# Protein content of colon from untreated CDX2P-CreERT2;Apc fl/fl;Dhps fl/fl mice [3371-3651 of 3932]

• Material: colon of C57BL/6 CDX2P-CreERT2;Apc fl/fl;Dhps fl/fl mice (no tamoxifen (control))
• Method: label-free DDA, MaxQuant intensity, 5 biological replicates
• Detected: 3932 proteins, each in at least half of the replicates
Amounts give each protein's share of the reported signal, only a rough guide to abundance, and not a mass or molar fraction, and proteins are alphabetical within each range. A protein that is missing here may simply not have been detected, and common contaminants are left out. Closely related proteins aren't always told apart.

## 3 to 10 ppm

| Gene | Description |
| --- | --- |
| Bop1 | Ribosome biogenesis protein BOP1 |
| Col1a2 | Collagen alpha-2(I) chain |
| Exosc10 | Exosome complex component 10 |
| Fip1l1 | Pre-mRNA 3'-end-processing factor FIP1 |
| Fndc3a | Fibronectin type-III domain-containing protein 3A |
| Igfbp7 | Insulin-like growth factor-binding protein 7 |
| Pigk | GPI-anchor transamidase |
| Rdh13 | Retinol dehydrogenase 13 |
| Sgce | Epsilon-sarcoglycan |
| Tars2 | Threonine--tRNA ligase, mitochondrial |
| Tubb4a | Tubulin beta-4A chain |
| Vipas39 | Spermatogenesis-defective protein 39 homolog |

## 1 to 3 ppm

| Gene | Protein name |
| --- | --- |
| Aaas | Aladin |
| Abcc1 | Multidrug resistance-associated protein 1 |
| Abhd10 | Palmitoyl-protein thioesterase ABHD10, mitochondrial |
| Acp3 | Prostatic acid phosphatase |
| Adnp | Activity-dependent neuroprotector homeobox protein |
| Akap1 | A-kinase anchor protein 1, mitochondrial |
| Akt1s1 | Proline-rich AKT1 substrate 1 |
| Alpl | Alkaline phosphatase, tissue-nonspecific isozyme |
| Anapc5 | Anaphase-promoting complex subunit 5 |
| Ano6 | Anoctamin-6 |
| Arf2 | ADP-ribosylation factor 2 |
| Arhgap5 | Rho GTPase-activating protein 5 |
| Ascc2 | Activating signal cointegrator 1 complex subunit 2 |
| Atpaf2 | ATP synthase mitochondrial F1 complex assembly factor 2 |
| Atrx | Transcriptional regulator ATRX |
| Bag5 | BAG family molecular chaperone regulator 5 |
| Baz1a | Bromodomain adjacent to zinc finger domain protein 1A |
| Brat1 | Integrator complex assembly factor BRAT1 |
| C1s1 | Complement C1s-1 subcomponent |
| Cand2 | Cullin-associated NEDD8-dissociated protein 2 |
| Carnmt1 | Carnosine N-methyltransferase |
| Ccnk | Cyclin-K |
| Cd109 | CD109 antigen |
| Cdc16 | Cell division cycle protein 16 homolog |
| Cdk2/Cdk3 | Cyclin-dependent kinase 2 |
| Cdk7/Dclk3 | Cyclin-dependent kinase 7 |
| Cdkn2aip | CDKN2A-interacting protein |
| Cept1 | Choline/ethanolaminephosphotransferase 1 |
| Chlsn | Cholesin |
| Chmp5 | Charged multivesicular body protein 5 |
| Chuk | Inhibitor of nuclear factor kappa-B kinase subunit alpha |
| Clca3a1 | Calcium-activated chloride channel regulator 3A-1 |
| Cog3 | Conserved oligomeric Golgi complex subunit 3 |
| Cog6 | Conserved oligomeric Golgi complex subunit 6 |
| Col4a2 | Collagen alpha-2(IV) chain |
| Commd2 | COMM domain-containing protein 2 |
| Cpt1b | Carnitine O-palmitoyltransferase 1, muscle isoform |
| Crlf3 | Cytokine receptor-like factor 3 |
| Crmp1 | Dihydropyrimidinase-related protein 1 |
| Cryzl2 | Quinone oxidoreductase-like protein 2 |
| Cstf3 | Cleavage stimulation factor subunit 3 |
| Ctr9 | RNA polymerase-associated protein CTR9 homolog |
| Cul4b | Cullin-4B |
| Cwc15 | Spliceosome-associated protein CWC15 homolog |
| Cyp2c40 | Cytochrome P450 2C40 |
| Dhx29 | ATP-dependent RNA helicase DHX29 |
| Dhx32 | Putative pre-mRNA-splicing factor ATP-dependent RNA helicase DHX32 |
| Dicer1 | Endoribonuclease Dicer |
| Dnajb6/Dnajb3/Dnajb2 | DnaJ homolog subfamily B member 6 |
| Drap1 | Dr1-associated corepressor |
| Ecd | Protein ecdysoneless homolog |
| Efr3a | Protein EFR3 homolog A |
| Ehbp1 | EH domain-binding protein 1 |
| Eif1a | Eukaryotic translation initiation factor 1A |
| Elane | Neutrophil elastase |
| Elp1 | Elongator complex protein 1 |
| Elp2 | Elongator complex protein 2 |
| Erlin1 | Erlin-1 |
| Espn | Espin |
| Exoc7 | Exocyst complex component 7 |
| Exoc8 | Exocyst complex component 8 |
| Exog | Nuclease EXOG, mitochondrial |
| Exosc5 | Exosome complex component RRP46 |
| Fahd2a | Oxaloacetate tautomerase Fahd2a, mitochondrial |
| Fdx1 | Adrenodoxin, mitochondrial |
| Fhip2a | FHF complex subunit HOOK interacting protein 2A |
| Fhl2 | Four and a half LIM domains protein 2 |
| Filip1l | Filamin A-interacting protein 1-like |
| Fnbp1 | Formin-binding protein 1 |
| Fntb | Protein farnesyltransferase subunit beta |
| Fto | Alpha-ketoglutarate-dependent dioxygenase FTO |
| G6pc3 | Glucose-6-phosphatase 3 |
| Gabpa | GA-binding protein alpha chain |
| Galnt6 | Polypeptide N-acetylgalactosaminyltransferase 6 |
| Gcc2 | GRIP and coiled-coil domain-containing protein 2 |
| Gemin5 | Gem-associated protein 5 |
| Git1 | ARF GTPase-activating protein GIT1 |
| Git2 | ARF GTPase-activating protein GIT2 |
| Golga4 | Golgin subfamily A member 4 |
| Gosr1 | Golgi SNAP receptor complex member 1 |
| Gphn | Gephyrin |
| Gpr107 | Protein GPR107 |
| Gtf2e2 | General transcription factor IIE subunit 2 |
| Gtf2i | General transcription factor II-I |
| H2-Q7/H2-Q9 | H-2 class I histocompatibility antigen, Q7 alpha chain |
| H2-Q8 | H-2 class I histocompatibility antigen, Q8 alpha chain |
| H2-T3 | H-2 class I histocompatibility antigen, TLA(B) alpha chain |
| Hdhd5 | Haloacid dehalogenase-like hydrolase domain-containing 5 |
| Hk3 | Hexokinase-3 |
| Hook3 | Protein Hook homolog 3 |
| Hsd11b1 | 11-beta-hydroxysteroid dehydrogenase 1 |
| Htatip2 | Protein HTATIP2 |
| Icam1 | Intercellular adhesion molecule 1 |
| Ifit2 | Interferon-induced protein with tetratricopeptide repeats 2 |
| Igf2bp2 | Insulin-like growth factor 2 mRNA-binding protein 2 |
| Inpp5j | Phosphatidylinositol 4,5-bisphosphate 5-phosphatase A |
| Inppl1 | Phosphatidylinositol 3,4,5-trisphosphate 5-phosphatase 2 |
| Ints1 | Integrator complex subunit 1 |
| Ints4 | Integrator complex subunit 4 |
| Ints5 | Integrator complex subunit 5 |
| Ints9 | Integrator complex subunit 9 |
| Ipo11 | Importin-11 |
| Ipo8 | Importin-8 |
| Iqsec1 | IQ motif and SEC7 domain-containing protein 1 |
| Itgb3 | Integrin beta-3 |
| Itpr1 | Inositol 1,4,5-trisphosphate-gated calcium channel ITPR1 |
| Kcmf1 | E3 ubiquitin-protein ligase KCMF1 |
| Lgals2 | Galectin-2 |
| Lrrc1 | Leucine-rich repeat-containing protein 1 |
| Ltn1 | E3 ubiquitin-protein ligase listerin |
| Ly75 | Lymphocyte antigen 75 |
| Lyar | Cell growth-regulating nucleolar protein |
| Macroh2a2 | Core histone macro-H2A.2 |
| Man1b1 | Endoplasmic reticulum mannosyl-oligosaccharide 1,2-alpha-mannosidase |
| Map1b | Microtubule-associated protein 1B |
| Map4k4/Mink1/Tnik | Mitogen-activated protein kinase kinase kinase kinase 4 |
| Mapk9 | Mitogen-activated protein kinase 9 |
| Marcksl1 | MARCKS-related protein |
| Marveld1 | MARVEL domain-containing protein 1 |
| Mdm1 | Nuclear protein MDM1 |
| Meak7 | MTOR-associated protein MEAK7 |
| Mep1a | Meprin A subunit alpha |
| Mep1b | Meprin A subunit beta |
| Morc3 | MORC family CW-type zinc finger protein 3 |
| Mrpl37 | Large ribosomal subunit protein mL37 |
| Mrpl51 | Large ribosomal subunit protein mL51 |
| Msh6 | DNA mismatch repair protein Msh6 |
| Mtx1 | Metaxin-1 |
| Mvk | Mevalonate kinase |
| Naaa | N-acylethanolamine-hydrolyzing acid amidase |
| Naalad2 | N-acetylated-alpha-linked acidic dipeptidase 2 |
| Naip2 | Baculoviral IAP repeat-containing protein 1b |
| Ncbp2 | Nuclear cap-binding protein subunit 2 |
| Ncf1 | Neutrophil cytosol factor 1 |
| Nelfcd | Negative elongation factor D |
| Nipbl | Nipped-B-like protein |
| Noc4l | Nucleolar complex protein 4 homolog |
| Ntmt1 | N-terminal Xaa-Pro-Lys N-methyltransferase 1 |
| Nudcd2 | NudC domain-containing protein 2 |
| Nudt7 | Peroxisomal coenzyme A diphosphatase NUDT7 |
| Nufip2 | FMR1-interacting protein NUFIP2 |
| Nup188 | Nucleoporin NUP188 |
| Nup210 | Nuclear pore membrane glycoprotein 210 |
| Nup35 | Nucleoporin NUP35 |
| Nup54 | Nuclear pore complex protein Nup54 |
| Oasl1 | 2'-5'-oligoadenylate synthase-like protein 1 |
| Oga | Protein O-GlcNAcase |
| Osbpl10/Osbpl11 | Oxysterol-binding protein-related protein 10 |
| Oxnad1 | Oxidoreductase NAD-binding domain-containing protein 1 |
| P18526 | Ig heavy chain V region 345 |
| Pak4 | Serine/threonine-protein kinase PAK 4 |
| Panx1 | Pannexin-1 |
| Parp12 | Protein mono-ADP-ribosyltransferase PARP12 |
| Pelo | Protein pelota homolog |
| Pex11b | Peroxisomal membrane protein 11B |
| Pex16 | Peroxisomal membrane protein PEX16 |
| Pgap1 | GPI inositol-deacylase |
| Pgm2l1 | Glucose 1,6-bisphosphate synthase |
| Pigu | GPI-anchor transamidase component PIGU |
| Pik3c2a | Phosphatidylinositol 4-phosphate 3-kinase C2 domain-containing subunit alpha |
| Pik3c3 | Phosphatidylinositol 3-kinase catalytic subunit type 3 |
| Pik3r1 | Phosphatidylinositol 3-kinase regulatory subunit alpha |
| Pik3r4 | Phosphoinositide 3-kinase regulatory subunit 4 |
| Plbd2 | Putative phospholipase B-like 2 |
| Plxna4/Plxna1 | Plexin-A4 |
| Pm20d1 | N-fatty-acyl-amino acid synthase/hydrolase PM20D1 |
| Pno1 | RNA-binding protein PNO1 |
| Ppil2 | RING-type E3 ubiquitin-protein ligase PPIL2 |
| Ppil3 | Peptidyl-prolyl cis-trans isomerase-like 3 |
| Ppm1f | Protein phosphatase 1F |
| Ppp3r1 | Calcineurin subunit B type 1 |
| Ppp4r1 | Serine/threonine-protein phosphatase 4 regulatory subunit 1 |
| Prkci | Protein kinase C iota type |
| Procr | Endothelial protein C receptor |
| Prpf38a | Pre-mRNA-splicing factor 38A |
| Prtn3 | Myeloblastin |
| Psph | Phosphoserine phosphatase |
| Ptpn9 | Tyrosine-protein phosphatase non-receptor type 9 |
| Pum2 | Pumilio homolog 2 |
| Pum3 | Pumilio homolog 3 |
| Pus7 | Pseudouridylate synthase 7 homolog |
| Pxk | PX domain-containing protein kinase-like protein |
| Pycr1 | Pyrroline-5-carboxylate reductase 1, mitochondrial |
| Qrich1 | Transcriptional regulator QRICH1 |
| Rab3gap1 | Rab3 GTPase-activating protein catalytic subunit |
| Rab3gap2 | Rab3 GTPase-activating protein non-catalytic subunit |
| Rabep2 | Rab GTPase-binding effector protein 2 |
| Rdh10 | Retinol dehydrogenase 10 |
| Reg3b | Regenerating islet-derived protein 3-beta |
| Ric8a | Chaperone Ric-8A |
| Rictor | Rapamycin-insensitive companion of mTOR |
| Rims1 | Regulating synaptic membrane exocytosis protein 1 |
| Rpf2 | Ribosome production factor 2 homolog |
| Rptn | Repetin |
| Rrp12 | RRP12-like protein |
| Sdc1 | Syndecan-1 |
| Sdsl | Serine dehydratase-like |
| Selenoh | Selenoprotein H |
| Selenoi | Ethanolaminephosphotransferase 1 |
| Selenom | Selenoprotein M |
| Serpina3n | Serine protease inhibitor A3N |
| Serpine2 | Glia-derived nexin |
| Sestd1 | SEC14 domain and spectrin repeat-containing protein 1 |
| Sf3b5 | Splicing factor 3B subunit 5 |
| Sgsm3 | Small G protein signaling modulator 3 |
| Sh3pxd2b | SH3 and PX domain-containing protein 2B |
| Shc1/Shc3/Shc2 | SHC-transforming protein 1 |
| Slc1a5 | Neutral amino acid transporter B(0) |
| Slc27a1 | Long-chain fatty acid transport protein 1 |
| Slc2a4 | Solute carrier family 2, facilitated glucose transporter member 4 |
| Slc33a1 | Acetyl-coenzyme A transporter 1 |
| Slc35b1 | Solute carrier family 35 member B1 |
| Slc36a1 | Proton-coupled amino acid transporter 1 |
| Slc39a4 | Zinc transporter ZIP4 |
| Slfn5 | Schlafen family member 5 |
| Smndc1 | Survival of motor neuron-related-splicing factor 30 |
| Snta1 | Alpha-1-syntrophin |
| Spag9 | C-Jun-amino-terminal kinase-interacting protein 4 |
| Spast | Spastin |
| Srek1 | Splicing regulatory glutamine/lysine-rich protein 1 |
| Ssh3 | Protein phosphatase Slingshot homolog 3 |
| Stam2 | Signal transducing adapter molecule 2 |
| Steap4 | Metalloreductase STEAP4 |
| Sting1 | Stimulator of interferon genes protein |
| Stx18 | Syntaxin-18 |
| Stx8 | Syntaxin-8 |
| Synj1 | Synaptojanin-1 |
| Tapbpl | Tapasin-related protein |
| Tax1bp1 | Tax1-binding protein 1 homolog |
| Tbc1d17 | TBC1 domain family member 17 |
| Tbc1d8b | TBC1 domain family member 8B |
| Tex264 | Testis-expressed protein 264 homolog |
| Thbs4 | Thrombospondin-4 |
| Thoc6 | THO complex subunit 6 homolog |
| Thumpd3 | tRNA (guanine(6)-N(2))-methyltransferase THUMP3 |
| Timm17a | Mitochondrial import inner membrane translocase subunit Tim17-A |
| Tmod1 | Tropomodulin-1 |
| Tmtc3 | Protein O-mannosyl-transferase TMTC3 |
| Toe1 | Target of EGR1 protein 1 |
| Tor2a | Torsin-2A |
| Tor3a | Torsin-3A |
| Trappc13 | Trafficking protein particle complex subunit 13 |
| Trappc6b | Trafficking protein particle complex subunit 6B |
| Trim33 | E3 ubiquitin-protein ligase TRIM33 |
| Trmt1l | tRNA (guanine(27)-N(2))-dimethyltransferase |
| Txndc9 | Thioredoxin domain-containing protein 9 |
| Uaca | Uveal autoantigen with coiled-coil domains and ankyrin repeats |
| Ube2j1 | Ubiquitin-conjugating enzyme E2 J1 |
| Ube2l6 | Ubiquitin/ISG15-conjugating enzyme E2 L6 |
| Ube3c | Ubiquitin-protein ligase E3C |
| Ubp1 | Upstream-binding protein 1 |
| Ubxn6 | UBX domain-containing protein 6 |
| Unc13d | Protein unc-13 homolog D |
| Uprt | Uracil phosphoribosyltransferase homolog |
| Utp14a | U3 small nucleolar RNA-associated protein 14 homolog A |
| Vat1l | Synaptic vesicle membrane protein VAT-1 homolog-like |
| Virma | Protein virilizer homolog |
| Vps26c | Vacuolar protein sorting-associated protein 26C |
| Vps41 | Vacuolar protein sorting-associated protein 41 homolog |
| Vps50 | Syndetin |
| Vps53 | Vacuolar protein sorting-associated protein 53 homolog |
| Vtn | Vitronectin |
| Washc4 | WASH complex subunit 4 |
| Wdr18 | WD repeat-containing protein 18 |
| Wdr26 | WD repeat-containing protein 26 |
| Xaf1 | XIAP-associated factor 1 |
| Xpo4 | Exportin-4 |
| Xpot | Exportin-T |
| Zpr1 | Zinc finger protein ZPR1 |